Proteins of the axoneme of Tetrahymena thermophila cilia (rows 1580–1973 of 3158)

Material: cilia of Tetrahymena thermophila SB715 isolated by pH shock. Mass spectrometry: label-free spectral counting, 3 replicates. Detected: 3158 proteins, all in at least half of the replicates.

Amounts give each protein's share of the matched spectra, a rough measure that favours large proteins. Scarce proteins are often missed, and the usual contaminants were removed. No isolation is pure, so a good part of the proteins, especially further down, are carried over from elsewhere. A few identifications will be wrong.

* TTHERM_00371000 (NUDIX hydrolase) [120 ppm]
* PARP4 [120 ppm]
* TTHERM_00053920 (Serine/threonine-protein phosphatase 2A 65 kDa regulatory subunit A beta) [120 ppm]
* EIF6 [120 ppm]
* TTHERM_00474780 (Glutamine-dependent NAD(+) synthetase (EC 6.3.5.1) (NAD(+) synthase [glutamine-hydrolyzing]) NAD biosynthetic process) [120 ppm]
* TTHERM_00069210 (Dolichol-phosphate mannosyltransferase subunit 1 (EC 2.4.1.83) protein glycosylation) [120 ppm]
* TTHERM_00325580 (2-oxoisovalerate dehydrogenase subunit alpha) [120 ppm]
* TTHERM_00713100 (Kinase domain protein) [120 ppm]
* TTHERM_000146184 (Uncharacterized protein) [120 ppm]
* TTHERM_00849270 (Glutaredoxin) [120 ppm]
* TTHERM_00727680 (Uncharacterized protein) [120 ppm]
* CDK14 [120 ppm]
* TTHERM_00529970 (Serine carboxypeptidase S28 family protein) [120 ppm]
* BBC53 [120 ppm]
* ART1 [120 ppm]
* TTHERM_00522700 (Calpain family cysteine protease) [120 ppm]
* TTHERM_01001480 (Protein kinase) [120 ppm]
* TTHERM_00633270 (FAD-dependent oxidoreductase D-amino acid metabolic process) [120 ppm]
* TTHERM_001001223 (PLP-dependent L-allo-threonine aldolase cellular amino acid metabolic process) [120 ppm]
* TTHERM_00133510 (Iron-binding zinc finger CDGSH type protein) [120 ppm]
* TTHERM_00149860 (Protein phosphatase 2C containing protein) [120 ppm]
* TTHERM_00701130 (Uncharacterized protein) [120 ppm]
* TTHERM_00193750 (Uncharacterized protein) [120 ppm]
* TTHERM_00322800 (F-box only protein, putative" protein ubiquitination) [120 ppm]
* TTHERM_00919580 (Oxysterol-binding protein) [120 ppm]
* TTHERM_01276410 (Thymidylate kinase) [120 ppm]
* TTHERM_01108510 (Kelch motif protein) [120 ppm]
* TTHERM_00283700 (Histidine phosphatase family (Branch protein 1)) [120 ppm]
* TTHERM_00529990 (Protein phosphatase 1 regulatory subunit 7) [120 ppm]
* ARPC2 [120 ppm]
* TTHERM_01006590 (WD domain, G-beta repeat protein) [120 ppm]
* TTHERM_00476410 (Ribosomal protein S6 modification protein RimK, putative) [120 ppm]
* CMB1 [120 ppm]
* RPL38 [120 ppm]
* TTHERM_00537340 (IBR domain protein) [120 ppm]
* TTHERM_00723410 (Serine/Threonine kinase domain protein) [120 ppm]
* TTHERM_01055670 (Amine-terminal domain guanylate-binding protein) [120 ppm]
* TTHERM_00112700 (Transmembrane protein) [120 ppm]
* TTHERM_00591580 (Uncharacterized protein) [120 ppm]
* TTHERM_00442700 (Uncharacterized protein) [120 ppm]
* TTHERM_00704010 (2-oxoisovalerate dehydrogenase subunit beta) [120 ppm]
* TTHERM_00404310 (Uncharacterized protein) [120 ppm]
* TTHERM_00558380 (Serine/Threonine kinase domain protein) [120 ppm]
* TTHERM_00529610 (Aldo/keto reductase family oxidoreductase) [120 ppm]
* TTHERM_00191290 (Uncharacterized protein) [120 ppm]
* TTHERM_00405520 (Taurine catabolism dioxygenase, TauD/TfdA family protein) [120 ppm]
* RRM41 [120 ppm]
* TTHERM_00338080 (Uncharacterized protein) [120 ppm]
* MCM3 [120 ppm]
* TTHERM_00500790 (Protein phosphatase 1 regulatory subunit 22 (Protein phosphatase 1 regulatory subunit 7)) [120 ppm]
* TTHERM_00218880 (EF hand protein) [120 ppm]
* TTHERM_00188930 (Non-specific serine/threonine protein kinase (EC 2.7.11.1)) [120 ppm]
* TTHERM_00001240 (GAF domain protein) [120 ppm]
* TTHERM_00690030 (Ubiquitin family protein) [120 ppm]
* TTHERM_00142350 (Death-receptor fusion protein, putative) [110 ppm]
* TTHERM_00599980 (Uncharacterized protein) [110 ppm]
* TTHERM_001207659 (50S ribosomal protein L13 translation) [110 ppm]
* DIS32 [110 ppm]
* TTNC [110 ppm]
* TTHERM_00579030 (Uncharacterized protein) [110 ppm]
* TTHERM_00852910 (Uncharacterized protein) [110 ppm]
* TTHERM_00443120 (Uncharacterized protein) [110 ppm]
* AP1S1/2/3-1 [110 ppm]
* TTHERM_00823400 (CAP-gly domain protein) [110 ppm]
* TTHERM_00128900 (Kinase domain protein) [110 ppm]
* TTHERM_00277070 (Kinase domain protein) [110 ppm]
* PRF1 [110 ppm]
* TTHERM_00370760 (Acyl-coenzyme A oxidase fatty acid beta-oxidation) [110 ppm]
* TTHERM_00471930 (DNA polymerase V "regulation of transcription, DNA-templated) [110 ppm]
* TTHERM_00624830 (Guanylate kinase (EC 2.7.4.8)) [110 ppm]
* TTHERM_00672230 (Kinase domain protein) [110 ppm]
* TTHERM_00804730 (Amine-terminal domain guanylate-binding protein) [110 ppm]
* TTHERM_000621609 (Histone deacetylase family protein inositol phosphate biosynthetic process) [110 ppm]
* TTHERM_00835040 (Transmembrane protein, putative) [110 ppm]
* TTHERM_00497440 (Protein kinase) [110 ppm]
* TTHERM_00125620 (Phosphodiesterase (EC 3.1.4.-) signal transduction) [110 ppm]
* GPN3 [110 ppm]
* TTHERM_00371200 (Acyl-CoA thioester hydrolase) [110 ppm]
* TTHERM_00419670 (IQ calmodulin-binding motif protein) [110 ppm]
* TTHERM_00105280 (Casein kinase I (EC 2.7.11.1)) [110 ppm]
* TTHERM_00703490 (Adaptin amine-terminal region protein intracellular protein transport) [110 ppm]
* TTHERM_00037219 (EF-hand pair protein) [110 ppm]
* TTHERM_00194270 (Eukaryotic translation initiation factor 3 subunit I (eIF3i) formation of cytoplasmic translation initiation complex) [110 ppm]
* RPB1 [110 ppm]
* TTHERM_00354760 (Uncharacterized protein) [110 ppm]
* TTHERM_00530210 (Adenylyltransferase and sulfurtransferase MOCS3 homolog (UBA4 homolog) (Ubiquitin-like protein activator 4 homolog)) [110 ppm]
* TTHERM_00684790 (ATP synthase F1, delta subunit) [110 ppm]
* TTHERM_00885770 (Uncharacterized protein) [110 ppm]
* TTHERM_01151450 (ABC transporter B family protein) [110 ppm]
* TTHERM_00077599 (Zinc-binding alcohol dehydrogenase family protein) [110 ppm]
* TTHERM_00938940 (Transmembrane protein, putative) [110 ppm]
* TTHERM_00584510 (Uncharacterized protein) [110 ppm]
* TTHERM_00716050 (Coproporphyrinogen oxidase (EC 1.3.3.3) protoporphyrinogen IX biosynthetic process) [110 ppm]
* TTHERM_00312080 (Uncharacterized protein) [110 ppm]
* TTLL14D [110 ppm]
* TTHERM_00149110 (Small guanosine triphosphatase family Ras family protein) [110 ppm]
* TTHERM_01014440 (Uncharacterized protein) [110 ppm]
* CYT1 [110 ppm]
* TTHERM_00446300 (Casein kinase) [110 ppm]
* TCB1 [110 ppm]
* TTHERM_00865340 (Uncharacterized protein) [110 ppm]
* TTHERM_000773789 (EF-hand domain-containing protein) [110 ppm]
* TTHERM_00600100 (Methionine aminopeptidase (EC 3.4.11.18) protein initiator methionine removal) [110 ppm]
* CROP1 [110 ppm]
* Q22MS1 (Uncharacterized protein) [110 ppm]
* TTHERM_00371010 (Centrin, EF-hand protein) [110 ppm]
* TTHERM_00343870 (Uncharacterized protein) [110 ppm]
* TTHERM_00138550 (Uncharacterized protein) [110 ppm]
* TTHERM_00492789 (Hypoxanthine phosphoribosyltransferase (EC 2.4.2.8) IMP salvage) [110 ppm]
* TTHERM_00295080 (Rieske iron-sulfur protein, ubiquinol-cytochrome C reductase iron-sulfur subunit) [110 ppm]
* TTHERM_00532370 (Thioredoxin domain protein) [110 ppm]
* GST45 [110 ppm]
* VPS25 [110 ppm]
* PFDN5 [110 ppm]
* TTHERM_00601850 (Uncharacterized protein) [110 ppm]
* TTHERM_01005010 (Gamma-carbonic anhydrase) [110 ppm]
* BSU2 [110 ppm]
* PARP2 [110 ppm]
* CEN3 [110 ppm]
* TTHERM_00355430 (Uncharacterized protein) [110 ppm]
* AP1S1/2/3-2 [110 ppm]
* TTHERM_000599819 (Serine/Threonine kinase domain protein) [110 ppm]
* TTHERM_00030500 (EF-hand domain-containing protein) [110 ppm]
* TTHERM_00158390 (Dpy-30 motif protein) [110 ppm]
* TTHERM_00502720 (Transmembrane protein, putative) [110 ppm]
* UBA2 [110 ppm]
* TTHERM_00245540 (Uncharacterized protein) [110 ppm]
* DRH24 [110 ppm]
* GPX9 [110 ppm]
* TTHERM_00338320 (Transmembrane protein, putative) [110 ppm]
* TTHERM_00526670 (Dpy-30 motif protein) [110 ppm]
* DRP7 [110 ppm]
* TTHERM_00849200 (Diphosphomevalonate decarboxylase (EC 4.1.1.33) "cholesterol biosynthetic process) [110 ppm]
* TTHERM_00636980 (Zinc finger protein) [110 ppm]
* TTHERM_00052280 (EF hand protein) [110 ppm]
* TTHERM_00616570 (Kinase domain protein) [110 ppm]
* TTHERM_00675680 (Ankyrin domain protein) [110 ppm]
* TTHERM_00216040 (High mobility group (HMG) box protein) [110 ppm]
* TTHERM_01093580 (Transmembrane protein, putative) [110 ppm]
* TTHERM_00059380 (Phosphomannomutase (EC 5.4.2.8) GDP-mannose biosynthetic process) [110 ppm]
* TTHERM_00220590 (Uncharacterized protein) [110 ppm]
* TTHERM_00655290 (EF hand protein) [110 ppm]
* ELP1 [110 ppm]
* TTHERM_00678170 (Phosphoserine transaminase (EC 2.6.1.52) L-serine biosynthetic process) [110 ppm]
* TTHERM_00225780 (Adaptin amine-terminal region protein intracellular protein transport) [110 ppm]
* TTHERM_00313680 (Uncharacterized protein) [110 ppm]
* TTHERM_00621160 (Uncharacterized protein) [110 ppm]
* TTHERM_00279880 (AdoMet-dependent proline di-methyltransferase N-terminal protein amino acid methylation) [100 ppm]
* TTHERM_01084360 (Leucine Rich Repeat family protein) [100 ppm]
* MPK1 [100 ppm]
* TTHERM_00239080 (Charged multivesicular body protein 1a (Chromatin-modifying protein 1a) mitotic chromosome condensation) [100 ppm]
* CDC42 [100 ppm]
* TTHERM_00561170 (Acyl-CoA synthetase family (AMP-forming)/AMP-acid ligase family protein) [100 ppm]
* TTHERM_00840140 (Kelch repeat protein) [100 ppm]
* TTHERM_00518510 (RNA cytidine acetyltransferase (EC 2.3.1.-) (18S rRNA cytosine acetyltransferase) ribosomal small subunit biogenesis) [100 ppm]
* TTHERM_01015930 (Uncharacterized protein) [100 ppm]
* TPA9 [100 ppm]
* TTHERM_00079270 (Electron transfer flavoprotein subunit alpha (Alpha-ETF)) [100 ppm]
* TTHERM_00939140 (PX-SNX8-Mvp1p-like protein) [100 ppm]
* TCT1B [100 ppm]
* TTHERM_00213560 (Serine/Threonine kinase domain protein) [100 ppm]
* TTHERM_00455290 (Tetratricopeptide repeat protein) [100 ppm]
* TTHERM_00532610 (Ribosome biogenesis protein BOP1 homolog "maturation of 5.8S rRNA from tricistronic rRNA transcript (SSU-rRNA, 5.8S rRNA, LSU-rRNA)) [100 ppm]
* DAW1/PRPF4 [100 ppm]
* TTHERM_00059260 (STOP protein) [100 ppm]
* TTHERM_00300390 (DOMON domain protein) [100 ppm]
* TTHERM_00939020 (Insulysin, insulin-degrading enzyme) [100 ppm]
* PSMD14-1 [100 ppm]
* SSA6 [100 ppm]
* TTHERM_00302100 (Class I/II aminotransferase biosynthetic process) [100 ppm]
* TTHERM_00930850 (Histidine acid phosphatase family protein) [100 ppm]
* NaKa1 [100 ppm]
* TTHERM_01164140 (Uncharacterized protein) [100 ppm]
* TTHERM_000326867 (Sperm-tail PG-rich repeat protein) [100 ppm]
* TTHERM_00628709 (Ribonucloprotein ribosome biogenesis) [100 ppm]
* TTHERM_00455660 (Uncharacterized protein) [100 ppm]
* TTHERM_00864990 (Probable UDP-N-acetylglucosamine--peptide N-acetylglucosaminyltransferase SPINDLY gibberellic acid mediated signaling pathway) [100 ppm]
* ARPC1A/B [100 ppm]
* CEN4 [100 ppm]
* TTHERM_000723218 (Transmembrane protein, putative) [100 ppm]
* TTHERM_00248400 (Uncharacterized protein) [100 ppm]
* TTHERM_00274500 (Aldo/keto reductase family oxidoreductase) [100 ppm]
* TTHERM_01084130 (66 kDa stress protein) [100 ppm]
* TTHERM_01099130 (N-acetyltransferase domain-containing protein) [100 ppm]
* TTHERM_00286790 (Serine/Threonine kinase domain protein) [100 ppm]
* BBC31 [100 ppm]
* TTHERM_00010960 (Uncharacterized protein) [100 ppm]
* TTHERM_00101500 (Lon-related ATP-dependent protease, putative" protein catabolic process) [100 ppm]
* TTHERM_00784570 (Carboxy-terminal domain transketolase ribosome biogenesis) [100 ppm]
* TTHERM_00497450 (30S ribosomal protein S5 translation) [100 ppm]
* TTHERM_00149450 (Lysine-ketoglutarate reductase saccharopine dehydrogenase enzyme, putative) [100 ppm]
* TTHERM_00522860 (Uncharacterized protein) [100 ppm]
* TTHERM_00144860 (SPFH domain/band 7 family protein) [100 ppm]
* ATPTTsubunit [96 ppm]
* TTHERM_00989450 (PLP-dependent L-allo-threonine aldolase cellular amino acid metabolic process) [96 ppm]
* TTHERM_00149310 (Uncharacterized protein) [96 ppm]
* NBP35� [96 ppm]
* BBC14 [96 ppm]
* TTHERM_00532030 (Protein farnesyltransferase/geranylgeranyltransferase type-1 subunit alpha protein prenylation) [96 ppm]
* TTHERM_00075680 (Uncharacterized protein) [96 ppm]
* TTHERM_00474550 (Serine/Threonine kinase domain protein) [96 ppm]
* TTHERM_00219500 (Uncharacterized protein) [96 ppm]
* TTHERM_00590280 (Uncharacterized protein) [96 ppm]
* TTHERM_00456790 (Transmembrane protein, putative) [96 ppm]
* TTHERM_00984990 (Peptidase family S49 protein) [96 ppm]
* TTHERM_00693060 (Enoyl-CoA hydratase/isomerase) [96 ppm]
* TTHERM_00492440 (Ubiquitin thioesterase (EC 3.4.19.12) protein K48-linked deubiquitination) [96 ppm]
* TTHERM_00082240 (WD repeat protein) [96 ppm]
* TTHERM_01050700 (Kinase domain protein) [96 ppm]
* GST59 [96 ppm]
* TTHERM_00185200 (Signal recognition particle receptor subunit alpha SRP-dependent cotranslational protein targeting to membrane) [96 ppm]
* TTHERM_00721790 (Protein phosphatase 2C, putative) [96 ppm]
* TTHERM_00378660 (Kinase domain protein, putative) [96 ppm]
* TTHERM_00083740 (Glycolipid transfer domain protein) [96 ppm]
* USPfamily-14 [96 ppm]
* TTHERM_00290660 (Elongation factor Tu GTP-binding domain protein) [96 ppm]
* TTHERM_01084350 (MAK10 subunit, NatC N(Alpha)-terminal acetyltransferase" N-terminal peptidyl-methionine acetylation) [96 ppm]
* TTHERM_00295640 (Mov34/MPN/pad-1 family protein) [96 ppm]
* ATG10 [96 ppm]
* TTHERM_00294790 (Eukaryotic translation initiation factor 2A) [96 ppm]
* TTHERM_00049340 (Serine/Threonine kinase domain protein) [96 ppm]
* TTHERM_00270360 (Uncharacterized protein) [96 ppm]
* TTHERM_00265100 (ATPase, P-type (Transporting), HAD superfamily, protein) [96 ppm]
* LC8E [96 ppm]
* TTHERM_00827160 (Uncharacterized protein) [96 ppm]
* TTHERM_01002710 (Syntaxin-73 protein, putative) [96 ppm]
* TTHERM_00046250 (Uncharacterized protein) [96 ppm]
* TTHERM_01179900 (Uncharacterized protein) [96 ppm]
* TTHERM_01164090 (Calmodulin-domain kinase) [96 ppm]
* SOR2 [96 ppm]
* TTHERM_000295989 (Transcription and mRNA export factor ENY2 (Enhancer of yellow 2 transcription factor homolog) histone deubiquitination) [96 ppm]
* TTHERM_00049030 (Na,H/K antiporter P-type ATPase alpha subunit family protein) [96 ppm]
* TTHERM_00474900 (PUM-HD domain-containing protein) [96 ppm]
* TTHERM_00149590 (Leucine rich repeat protein) [96 ppm]
* TTHERM_00812970 (von willebrand factor type A (VWA) domain was originally protein) [96 ppm]
* MPK10 [96 ppm]
* TTHERM_00006090 (Uncharacterized protein) [96 ppm]
* TTHERM_00584860 (Zinc finger C-x8-C-x5-C-x3-H type protein) [96 ppm]
* TTHERM_00349120 (AMP-binding enzyme family protein) [96 ppm]
* TTHERM_00688570 (Amine-terminal domain alanine racemase) [96 ppm]
* TTHERM_00780700 (Domain found in IF2B/IF5 protein) [96 ppm]
* TTHERM_000965492 (Zinc carboxypeptidase family protein) [96 ppm]
* TTHERM_00194430 (Uncharacterized protein) [96 ppm]
* TTHERM_00471520 (Uncharacterized protein) [95 ppm]
* TTHERM_00449080 (Uncharacterized protein) [95 ppm]
* TTHERM_00419930 (Kelch motif protein) [95 ppm]
* USPfamily-1 [90 ppm]
* TTHERM_00239380 (Zinc-binding dehydrogenase family oxidoreductase) [90 ppm]
* TTHERM_00047280 (Uncharacterized protein) [90 ppm]
* TTHERM_000079459 (Papain family cysteine protease) [90 ppm]
* TTHERM_00189430 (Hsp90 ATPase activator) [90 ppm]
* TTHERM_00564310 (Vps52/Sac2 family protein protein transport) [90 ppm]
* TTHERM_00474520 (Transmembrane protein, putative) [90 ppm]
* PLK3 [90 ppm]
* TTHERM_00123680 (Senescence-associated protein) [90 ppm]
* TTHERM_00885870 (Calpain family cysteine protease) [90 ppm]
* TTHERM_00716270 (Scavenger mRNA decapping enzyme carboxy-term-binding protein) [90 ppm]
* TTHERM_00013760 (Uncharacterized protein) [90 ppm]
* TTHERM_00289080 (Pyridoxal-dependent decarboxylase domain protein carboxylic acid metabolic process) [90 ppm]
* TTHERM_00266490 (Nucleoside diphosphate kinase CTP biosynthetic process) [90 ppm]
* TTHERM_00637570 (Bis(5'-adenosyl)-triphosphatase) [90 ppm]
* TTHERM_01309090 (DNA/pantothenate metabolism flavoprotein) [90 ppm]
* PSMB7 [90 ppm]
* TTHERM_00317230 (Uncharacterized protein) [90 ppm]
* TTHERM_00644600 (Protein kinase) [90 ppm]
* TTHERM_00298530 (Signal recognition particle protein SRP19 SRP-dependent cotranslational protein targeting to membrane) [90 ppm]
* TTHERM_01079270 (Kinase domain protein, putative) [90 ppm]
* TTHERM_00649440 (Tetratricopeptide repeat protein) [90 ppm]
* TTHERM_00723620 (Tetratricopeptide repeat protein) [90 ppm]
* TTHERM_000046378 (Eukaryotic aspartyl protease family protein intracellular protein transport) [90 ppm]
* CTH34 [90 ppm]
* CIT2 [90 ppm]
* TTHERM_00193950 (Uncharacterized protein) [90 ppm]
* HHP1 [90 ppm]
* TTHERM_00191860 (Diphthamide synthase (EC 6.3.1.14) (Diphthamide synthetase) (Diphthine--ammonia ligase)) [90 ppm]
* TTHERM_00401930 (Uncharacterized protein) [90 ppm]
* TTHERM_00961950 (RNA recognition motif protein) [90 ppm]
* TTHERM_00242240 (Uncharacterized protein) [90 ppm]
* TTHERM_00797930 (Uncharacterized protein) [90 ppm]
* TTHERM_01015870 (Phosphodiesterase (EC 3.1.4.-) signal transduction) [90 ppm]
* LC4B [90 ppm]
* TTHERM_00339840 (Kelch motif protein) [90 ppm]
* TTHERM_00427560 (Zinc-binding dehydrogenase family protein, putative) [90 ppm]
* TTHERM_001106132 (NAD-dependent succinate-semialdehyde dehydrogenase) [90 ppm]
* TTHERM_00046570 (Cyclic nucleotide-binding domain protein) [90 ppm]
* TTHERM_00449010 (Prolyl oligopeptidase family protein) [90 ppm]
* TTHERM_00019680 (FYVE zinc finger protein) [90 ppm]
* TTHERM_00294670 (Uncharacterized protein) [90 ppm]
* TTHERM_00616590 (Exportin-T) [90 ppm]
* TDH2 [90 ppm]
* TNT1 [90 ppm]
* CSK1 [90 ppm]
* SKP1 [90 ppm]
* TTHERM_000756448 (Transmembrane protein, putative) [90 ppm]
* PFK3 [90 ppm]
* TTHERM_00112640 (PX-SNX-like domain protein) [90 ppm]
* TTHERM_00703680 (Serine/Threonine kinase domain protein) [90 ppm]
* TTHERM_00648960 (Cyclic nucleotide-binding domain protein) [90 ppm]
* TTHERM_00658830 (ANK_REP_REGION domain-containing protein) [90 ppm]
* TTHERM_00471380 (SPFH domain/band 7 family protein) [90 ppm]
* TTHERM_00877000 (Uncharacterized protein) [90 ppm]
* DRH45 [90 ppm]
* TTHERM_00697370 (Transmembrane protein, putative) [90 ppm]
* CTH4 [90 ppm]
* TTHERM_00622990 (Calmodulin-domain kinase) [90 ppm]
* TTHERM_01057750 (Uncharacterized protein) [90 ppm]
* DRH33 [90 ppm]
* TTHERM_00752080 (Uncharacterized protein) [90 ppm]
* TTHERM_00670480 (Peptidase M16 inactive domain protein proteolysis) [85 ppm]
* ULP3 [85 ppm]
* TTHERM_00300640 (Aldo/keto reductase family oxidoreductase potassium ion transport) [85 ppm]
* TTHERM_00220600 (Uncharacterized protein) [85 ppm]
* TTHERM_00628690 (Ubiquitin-conjugating enzyme) [85 ppm]
* TTHERM_00004830 (Brix domain protein rRNA processing) [85 ppm]
* TTHERM_00245080 (Ubiquitin carboxyl-terminal hydrolase (EC 3.4.19.12) ubiquitin-dependent protein catabolic process) [85 ppm]
* TTHERM_00564110 (Uncharacterized protein) [85 ppm]
* TTHERM_001001528 (Transmembrane protein, putative) [85 ppm]
* TTHERM_00633580 (Uncharacterized protein) [85 ppm]
* TTHERM_00088120 (p1/s1 nuclease DNA catabolic process) [85 ppm]
* CETN1/2/3 [85 ppm]
* TTHERM_00155600 (Transmembrane protein) [85 ppm]
* TTHERM_00040320 (PITH domain protein) [85 ppm]
* RRM40 [85 ppm]
* TTHERM_00780460 (GMP-PDE, delta subunit family protein) [85 ppm]
* TTHERM_00285250 (WD domain, G-beta repeat protein) [85 ppm]
* TTHERM_00686250 (Fumble protein coenzyme A biosynthetic process) [85 ppm]
* TTHERM_00239150 (Carbon-nitrogen family hydrolase nitrogen compound metabolic process) [85 ppm]
* TTHERM_00185910 (Uncharacterized protein) [85 ppm]
* TTHERM_00492780 (Hypoxanthine phosphoribosyltransferase (EC 2.4.2.8) IMP salvage) [85 ppm]
* TTHERM_00094330 (Serine/Threonine kinase domain protein) [85 ppm]
* TTHERM_00794530 (Purine nucleoside phosphorylase (EC 2.4.2.1) (Inosine-guanosine phosphorylase) nucleoside metabolic process) [85 ppm]
* TTHERM_00030200 (Dioxygenase domain protein) [85 ppm]
* TTHERM_00632890 (Kinesin-associated protein) [85 ppm]
* TTHERM_00637670 (Transmembrane protein, putative) [85 ppm]
* TTHERM_00522940 (Uncharacterized protein) [85 ppm]
* TTHERM_00659030 (Uncharacterized protein) [85 ppm]
* TTHERM_00545860 (Clathrin adapter protein AP-1, mu subunit" intracellular protein transport) [85 ppm]
* TTHERM_00684540 (NOL1/NOP2/sun family protein) [85 ppm]
* TTHERM_01093710 (SPFH domain/band 7 family protein) [85 ppm]
* TTHERM_00070720 (WD domain, G-beta repeat protein) [85 ppm]
* TTHERM_00833850 (Diphthine methyl ester synthase (EC 2.1.1.314) methylation) [85 ppm]
* TTHERM_000348809 (Histidine phosphatase family (Branch protein 1)) [85 ppm]
* TTHERM_00471760 (Zinc knuckle protein) [85 ppm]
* TTHERM_00242430 (Transmembrane protein) [85 ppm]
* RAB5B [85 ppm]
* TTHERM_00302050 (Mapeg family protein) [85 ppm]
* TTHERM_00218870 (Transmembrane protein, putative) [85 ppm]
* TTHERM_00962200 (Importin-beta amine-terminal domain protein intracellular protein transport) [85 ppm]
* TTHERM_00535810 (Ubiquitin carboxyl-terminal hydrolase (EC 3.4.19.12) protein deubiquitination) [85 ppm]
* TTHERM_00158450 (Acyl-CoA synthetase family (AMP-forming)/AMP-acid ligase family protein) [85 ppm]
* TTHERM_00131090 (Uncharacterized protein) [85 ppm]
* TTHERM_00752190 (Enoyl-CoA hydratase/delta3,5-delta2,4-dienoyl-CoA isomerase) [85 ppm]
* TTHERM_00841200 (Kinesin motor domain protein) [85 ppm]
* TTHERM_00994400 (Transmembrane protein, putative) [85 ppm]
* DRH6 [85 ppm]
* TTHERM_00582060 (Erythronate-4-phosphate dehydrogenase) [85 ppm]
* HMB2 [85 ppm]
* CCF6 [85 ppm]
* TTHERM_00896100 (FAD-dependent pyridine nucleotide-disulfide oxidoreductase) [85 ppm]
* TTHERM_00242260 (Acyl-coenzyme A oxidase fatty acid beta-oxidation) [85 ppm]
* TTHERM_00147520 (Leishmanolysin family protein cell adhesion) [85 ppm]
* TTHERM_00411830 (Uncharacterized protein) [80 ppm]
* TTHERM_00579319 (Importin N-terminal domain-containing protein intracellular protein transport) [80 ppm]
* TTHERM_00624710 (EF hand protein) [80 ppm]
* TTHERM_00158040 (Ran-binding protein 2, Ran-binding domain protein" intracellular transport) [80 ppm]
* TTHERM_00688800 (EF-hand pair protein) [80 ppm]
* TTHERM_00473050 (Flavin containing family amine oxidase) [80 ppm]
* TTHERM_00826900 (WD domain, G-beta repeat protein) [80 ppm]
* TTHERM_00417920 (Phosphoesterase family protein) [80 ppm]
* RRM6 [80 ppm]
* TTHERM_00161720 (Zinc finger protein) [80 ppm]
* TTHERM_000133669 (2-methoxy-6-polyprenyl-1,4-benzoquinol methylase, mitochondrial (EC 2.1.1.201) (Ubiquinone biosynthesis methyltransferase COQ5)" methylation) [80 ppm]
* RAB21A [80 ppm]
* TTHERM_00156700 (SPFH domain/band 7 family protein) [80 ppm]
* TTHERM_00529760 (Transmembrane protein, putative) [80 ppm]
* TTHERM_01344690 (Pseudouridine-5'-phosphate glycosidase metabolic process) [80 ppm]
* TTHERM_00481330 (Uncharacterized protein) [80 ppm]
* MCM5 [80 ppm]
* TTC27 [80 ppm]
* TTHERM_00058600 (Uncharacterized protein) [80 ppm]
* TTHERM_00191180 (Uncharacterized protein) [80 ppm]
* TTHERM_00268030 (Polyprenyl synthetase protein isoprenoid biosynthetic process) [80 ppm]
* TTHERM_00530550 (eIF-2B GDP-GTP exchange factor subunit epsilon) [80 ppm]
* TTHERM_00518680 (GTP-binding protein YchF) [80 ppm]
* TTC12/28/31 [80 ppm]
* TTHERM_00145390 (Kinase domain protein) [80 ppm]
* TTHERM_00572100 (Adaptor complexes medium subunit family protein intracellular protein transport) [80 ppm]
* EFhand-10 [80 ppm]
* TTHERM_00131200 (Cullin family protein ubiquitin-dependent protein catabolic process) [80 ppm]
* TTHERM_00190730 (SPFH domain/band 7 family protein) [80 ppm]
* TTHERM_00001120 (Uncharacterized protein) [80 ppm]
* TTHERM_00013170 (WD40 domain protein) [80 ppm]
* TTHERM_01658030 (Elongin C, putative" ubiquitin-dependent protein catabolic process) [80 ppm]
* TTHERM_00895810 (Thioredoxin) [80 ppm]